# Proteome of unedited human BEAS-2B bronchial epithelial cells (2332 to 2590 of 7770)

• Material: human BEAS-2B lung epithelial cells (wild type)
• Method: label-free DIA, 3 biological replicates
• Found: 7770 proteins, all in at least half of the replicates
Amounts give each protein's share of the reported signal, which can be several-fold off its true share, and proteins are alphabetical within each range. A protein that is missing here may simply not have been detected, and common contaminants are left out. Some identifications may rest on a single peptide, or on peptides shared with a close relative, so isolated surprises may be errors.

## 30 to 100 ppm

| gene | protein name |
| --- | --- |
| AAAS | Aladin |
| AACS | Acetoacetyl-CoA synthetase |
| AARSD1 | Alanyl-tRNA editing protein Aarsd1 |
| ABCC1 | Multidrug resistance-associated protein 1 |
| ABHD14B | Putative protein-lysine deacylase ABHD14B |
| ADD3 | Gamma-adducin |
| ADI1 | Acireductone dioxygenase |
| AK4 | Adenylate kinase 4, mitochondrial |
| ALDH4A1 | Delta-1-pyrroline-5-carboxylate dehydrogenase, mitochondrial |
| ANKRD13A | Ankyrin repeat domain-containing protein 13A |
| ANO10 | Anoctamin-10 |
| AP1M1 | AP-1 complex subunit mu-1 |
| ARFGAP2 | ADP-ribosylation factor GTPase-activating protein 2 |
| ARFGEF1 | Brefeldin A-inhibited guanine nucleotide-exchange protein 1 |
| ARFIP1 | Arfaptin-1 |
| ARFIP2 | Arfaptin-2 |
| ARHGAP29 | Rho GTPase-activating protein 29 |
| ARMT1 | Damage-control phosphatase ARMT1 |
| ARPIN | Arpin |
| ATP6V0A1 | V-type proton ATPase 116 kDa subunit a 1 |
| ATRX | Transcriptional regulator ATRX |
| B2M | Beta-2-microglobulin |
| BAK1 | Bcl-2 homologous antagonist/killer |
| BCKDHA | 2-oxoisovalerate dehydrogenase subunit alpha, mitochondrial |
| BICD2 | Protein bicaudal D homolog 2 |
| BNIP1 | Vesicle transport protein SEC20 |
| CBL | E3 ubiquitin-protein ligase CBL |
| CCDC47 | PAT complex subunit CCDC47 |
| CD55 | Complement decay-accelerating factor |
| CDK5 | Cyclin-dependent kinase 5 |
| CDK7 | Cyclin-dependent kinase 7 |
| CDK9 | Cyclin-dependent kinase 9 |
| CDKN2A | Tumor suppressor ARF |
| CEP55 | Centrosomal protein of 55 kDa |
| CHMP2A | Charged multivesicular body protein 2a |
| CLIP1 | CAP-Gly domain-containing linker protein 1 |
| CMC2 | COX assembly mitochondrial protein 2 homolog |
| CNOT7 | CCR4-NOT transcription complex subunit 7 |
| CPT1A | Carnitine O-palmitoyltransferase 1, liver isoform |
| CRNKL1 | Crooked neck-like protein 1 |
| CRYZL1 | Quinone oxidoreductase-like protein 1 |
| CSNK1D | Casein kinase I isoform delta |
| CUL4A | Cullin-4A |
| CWC27 | Spliceosome-associated protein CWC27 homolog |
| CYP51A1 | Lanosterol 14-alpha demethylase |
| DBR1 | Lariat debranching enzyme |
| DCBLD2 | Discoidin, CUB and LCCL domain-containing protein 2 |
| DDHD1 | Phospholipase DDHD1 |
| DENND4C | DENN domain-containing protein 4C |
| DKC1 | H/ACA ribonucleoprotein complex subunit DKC1 |
| DLGAP5 | Disks large-associated protein 5 |
| DPP9 | Dipeptidyl peptidase 9 |
| DSP | Desmoplakin |
| DST | Dystonin |
| EEA1 | Early endosome antigen 1 |
| EI24 | Etoposide-induced protein 2.4 homolog |
| EIF2B1 | Translation initiation factor eIF2B subunit alpha |
| EIF2B5 | Translation initiation factor eIF2B subunit epsilon |
| ELAC2 | Zinc phosphodiesterase ELAC protein 2 |
| EMC2 | ER membrane protein complex subunit 2 |
| EMC4 | ER membrane protein complex subunit 4 |
| ERI1 | 3'-5' exoribonuclease 1 |
| FAHD1 | Oxaloacetate tautomerase FAHD1, mitochondrial |
| FANCB | Fanconi anemia group B protein |
| FANCI | Fanconi anemia group I protein |
| FEM1B | Protein fem-1 homolog B |
| FHL3 | Four and a half LIM domains protein 3 |
| FIP1L1 | Pre-mRNA 3'-end-processing factor FIP1 |
| FMNL2 | Formin-like protein 2 |
| FMR1 | Fragile X messenger ribonucleoprotein 1 |
| FNDC3B | Fibronectin type III domain-containing protein 3B |
| FRG1 | Protein FRG1 |
| FUCA1 | Tissue alpha-L-fucosidase |
| GATAD2A | Transcriptional repressor p66-alpha |
| GFM1 | Elongation factor G, mitochondrial |
| GOLGA3 | Golgin subfamily A member 3 |
| GRB2 | Growth factor receptor-bound protein 2 |
| GTF2A1 | Transcription initiation factor IIA subunit 1 |
| GTPBP1 | GTP-binding protein 1 |
| GUSB | Beta-glucuronidase |
| H3-7 | Histone H3-7 |
| HAGH | Hydroxyacylglutathione hydrolase, mitochondrial |
| HDHD2 | Haloacid dehalogenase-like hydrolase domain-containing protein 2 |
| HELLS | Lymphoid-specific helicase |
| HGH1 | Protein HGH1 homolog |
| HK2 | Hexokinase-2 |
| HLA-H | Putative HLA class I histocompatibility antigen, alpha chain H |
| HMOX1 | Heme oxygenase 1 |
| HOOK3 | Protein Hook homolog 3 |
| HS1BP3 | HCLS1-binding protein 3 |
| HTATIP2 | Protein HTATIP2 |
| IGBP1 | Immunoglobulin-binding protein 1 |
| IGF2 | Insulin-like growth factor 2 |
| INTS4 | Integrator complex subunit 4 |
| IRF3 | Interferon regulatory factor 3 |
| ISOC1 | Isochorismatase domain-containing protein 1 |
| KIF23 | Kinesin-like protein KIF23 |
| KIF7 | Kinesin-like protein KIF7 |
| LARP4 | La-related protein 4 |
| LARP4B | La-related protein 4B |
| LARP7 | La-related protein 7 |
| LZIC | Protein LZIC |
| MAGED2 | Melanoma-associated antigen D2 |
| MARCKS | Myristoylated alanine-rich C-kinase substrate |
| MATN2 | Matrilin-2 |
| MED16 | Mediator of RNA polymerase II transcription subunit 16 |
| MEMO1 | Protein MEMO1 |
| MEPCE | 7SK snRNA methylphosphate capping enzyme |
| METTL13 | eEF1A lysine and N-terminal methyltransferase |
| MFF | Mitochondrial fission factor |
| MGAT1 | Alpha-1,3-mannosyl-glycoprotein 2-beta-N-acetylglucosaminyltransferase |
| MICALL1 | MICAL-like protein 1 |
| MLEC | Malectin |
| MMUT | Methylmalonyl-CoA mutase, mitochondrial |
| MRPL10 | Large ribosomal subunit protein uL10m |
| MRPL11 | Large ribosomal subunit protein uL11m |
| MRPL22 | Large ribosomal subunit protein uL22m |
| MRPL58 | Large ribosomal subunit protein mL62 |
| MRPS18B | Small ribosomal subunit protein mS40 |
| MRPS2 | Small ribosomal subunit protein uS2m |
| MTHFD1L | Monofunctional C1-tetrahydrofolate synthase, mitochondrial |
| NAPRT | Nicotinate phosphoribosyltransferase |
| NCOA5 | Nuclear receptor coactivator 5 |
| NDUFA12 | NADH dehydrogenase [ubiquinone] 1 alpha subcomplex subunit 12 |
| NDUFB1 | NADH dehydrogenase [ubiquinone] 1 beta subcomplex subunit 1 |
| NECTIN2 | Nectin-2 |
| NEDD4 | E3 ubiquitin-protein ligase NEDD4 |
| NELFCD | Negative elongation factor C/D |
| NENF | Neudesin |
| NOC3L | Nucleolar complex protein 3 homolog |
| NOTCH2 | Neurogenic locus notch homolog protein 2 |
| NPM3 | Nucleoplasmin-3 |
| NR2F2 | COUP transcription factor 2 |
| NR3C1 | Glucocorticoid receptor |
| NRBP1 | Nuclear receptor-binding protein |
| NT5DC1 | 5'-nucleotidase domain-containing protein 1 |
| NUP107 | Nuclear pore complex protein Nup107 |
| NUP160 | Nuclear pore complex protein Nup160 |
| NUSAP1 | Nucleolar and spindle-associated protein 1 |
| NXT2/NXT1 | NTF2-related export protein 2 |
| OCRL | Inositol polyphosphate 5-phosphatase OCRL |
| OGFR | Opioid growth factor receptor |
| OR4K3 | Olfactory receptor 4K3 |
| ORC4 | Origin recognition complex subunit 4 |
| P3H4 | Endoplasmic reticulum protein SC65 |
| PACSIN3 | Protein kinase C and casein kinase substrate in neurons protein 3 |
| PBXIP1 | Pre-B-cell leukemia transcription factor-interacting protein 1 |
| PCED1A | PC-esterase domain-containing protein 1A |
| PCYOX1L | Prenylcysteine oxidase 1-like |
| PDE6D | Retinal rod rhodopsin-sensitive cGMP 3',5'-cyclic phosphodiesterase subunit delta |
| PEX19 | Peroxisomal biogenesis factor 19 |
| PFDN6 | Prefoldin subunit 6 |
| PHLDB2 | Pleckstrin homology-like domain family B member 2 |
| PI4K2A | Phosphatidylinositol 4-kinase type 2-alpha |
| PICALM | Phosphatidylinositol-binding clathrin assembly protein |
| PIN1 | Peptidyl-prolyl cis-trans isomerase NIMA-interacting 1 |
| PLEKHA2 | Pleckstrin homology domain-containing family A member 2 |
| PLGRKT | Plasminogen receptor (KT) |
| PLPBP | Pyridoxal phosphate homeostasis protein |
| PLS1 | Plastin-1 |
| PMM2 | Phosphomannomutase 2 |
| POLE4 | DNA polymerase epsilon subunit 4 |
| POLR2B | DNA-directed RNA polymerase II subunit RPB2 |
| POLR2G | DNA-directed RNA polymerase II subunit RPB7 |
| PPIF | Peptidyl-prolyl cis-trans isomerase F, mitochondrial |
| PPP1R8 | Nuclear inhibitor of protein phosphatase 1 |
| PPP2R5C | Serine/threonine-protein phosphatase 2A 56 kDa regulatory subunit gamma isoform |
| PPP4R2 | Serine/threonine-protein phosphatase 4 regulatory subunit 2 |
| PRMT5 | Protein arginine N-methyltransferase 5 |
| PSME3IP1 | PSME3-interacting protein |
| PTMS | Parathymosin |
| PTP4A2 | Protein tyrosine phosphatase type IVA 2 |
| PTPN23 | Tyrosine-protein phosphatase non-receptor type 23 |
| PTPN9 | Tyrosine-protein phosphatase non-receptor type 9 |
| PTRH2 | Peptidyl-tRNA hydrolase 2, mitochondrial |
| PURB | Transcriptional regulator protein Pur-beta |
| RAB27A | Ras-related protein Rab-27A |
| RAB3GAP1 | Rab3 GTPase-activating protein catalytic subunit |
| RAE1 | mRNA export factor RAE1 |
| RALGAPA2 | Ral GTPase-activating protein subunit alpha-2 |
| RAPH1 | Ras-associated and pleckstrin homology domains-containing protein 1 |
| RAVER1 | Ribonucleoprotein PTB-binding 1 |
| RBBP5 | Retinoblastoma-binding protein 5 |
| RDH14 | Retinol dehydrogenase 14 |
| RFTN1 | Raftlin |
| RGS10 | Regulator of G-protein signaling 10 |
| RHOT1 | Mitochondrial Rho GTPase 1 |
| RIPOR1 | Rho family-interacting cell polarization regulator 1 |
| RNASEH2C | Ribonuclease H2 subunit C |
| RNF2 | E3 ubiquitin-protein ligase RING2 |
| RPF2 | Ribosome production factor 2 homolog |
| RPS6KA1 | Ribosomal protein S6 kinase alpha-1 |
| RTL8C | Retrotransposon Gag-like protein 8C |
| RTN3 | Reticulon-3 |
| SAMD9 | Sterile alpha motif domain-containing protein 9 |
| SCML2 | Sex comb on midleg-like protein 2 |
| SDHC | Succinate dehydrogenase cytochrome b560 subunit, mitochondrial |
| SEC24B | Protein transport protein Sec24B |
| SEC63 | Translocation protein SEC63 homolog |
| SERPINB8 | Serpin B8 |
| SETD3 | Actin-histidine N-methyltransferase |
| SETD7 | Histone-lysine N-methyltransferase SETD7 |
| SGTB | Small glutamine-rich tetratricopeptide repeat-containing protein beta |
| SHC1 | SHC-transforming protein 1 |
| SHCBP1 | SHC SH2 domain-binding protein 1 |
| SIN3A | Paired amphipathic helix protein Sin3a |
| SKIC2 | Superkiller complex protein 2 |
| SKIC3 | Superkiller complex protein 3 |
| SKIC8 | Superkiller complex protein 8 |
| SLC25A10 | Mitochondrial dicarboxylate carrier |
| SLC25A12 | Electrogenic aspartate/glutamate antiporter SLC25A12, mitochondrial |
| SLC29A1 | Equilibrative nucleoside transporter 1 |
| SLC44A1 | Choline transporter-like protein 1 |
| SNAPIN | SNARE-associated protein Snapin |
| SNRNP27 | U4/U6.U5 small nuclear ribonucleoprotein 27 kDa protein |
| SNX15 | Sorting nexin-15 |
| SRA1 | Steroid receptor RNA activator 1 |
| SRSF11 | Serine/arginine-rich splicing factor 11 |
| STAG2 | Cohesin subunit SA-2 |
| STK4 | Serine/threonine-protein kinase 4 |
| SUCLG1 | Succinate--CoA ligase [ADP/GDP-forming] subunit alpha, mitochondrial |
| SUGP2 | SURP and G-patch domain-containing protein 2 |
| SYAP1 | Synapse-associated protein 1 |
| SYDE1 | Rho GTPase-activating protein SYDE1 |
| SYNE2 | Nesprin-2 |
| TAF15 | TATA-binding protein-associated factor 2N |
| TBC1D15 | TBC1 domain family member 15 |
| TBC1D23 | TBC1 domain family member 23 |
| TBRG4 | FAST kinase domain-containing protein 4 |
| THEM6 | Protein THEM6 |
| TIMM44 | Mitochondrial import inner membrane translocase subunit TIM44 |
| TMEM126A | Transmembrane protein 126A |
| TMEM230 | Transmembrane protein 230 |
| TOMM5 | Mitochondrial import receptor subunit TOM5 homolog |
| TOR4A | Torsin-4A |
| TRIP12 | E3 ubiquitin-protein ligase TRIP12 |
| TSPAN6 | Tetraspanin-6 |
| TXLNG | Gamma-taxilin |
| UBE3A | Ubiquitin-protein ligase E3A |
| UBE3C | Ubiquitin-protein ligase E3C |
| UBE4A | Ubiquitin conjugation factor E4 A |
| UBE4B | Ubiquitin conjugation factor E4 B |
| UBL7 | Ubiquitin-like protein 7 |
| UCK2 | Uridine-cytidine kinase 2 |
| UFL1 | E3 UFM1-protein ligase 1 |
| USP39 | Ubiquitin carboxyl-terminal hydrolase 39 |
| USP48 | Ubiquitin carboxyl-terminal hydrolase 48 |
| USP8 | Ubiquitin carboxyl-terminal hydrolase 8 |
| UTP18 | U3 small nucleolar RNA-associated protein 18 homolog |
| VAMP7 | Vesicle-associated membrane protein 7 |
| VASP | Vasodilator-stimulated phosphoprotein |
| WASL | Actin nucleation-promoting factor WASL |
| WDR12 | Ribosome biogenesis protein WDR12 |
| WDR3 | WD repeat-containing protein 3 |
| WDR44 | WD repeat-containing protein 44 |
| WDR48 | WD repeat-containing protein 48 |
| XAB2 | Pre-mRNA-splicing factor SYF1 |
| YIPF4 | Protein YIPF4 |
| ZRANB2 | Zinc finger Ran-binding domain-containing protein 2 |